FA 11:1;O2

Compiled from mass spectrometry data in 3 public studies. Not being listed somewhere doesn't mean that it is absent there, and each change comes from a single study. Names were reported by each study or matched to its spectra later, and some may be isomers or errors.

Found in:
- blood serum (Homo sapiens) | 2 studies
- blood plasma (Rattus norvegicus) | 1 study
- kidney (Rattus norvegicus) | 1 study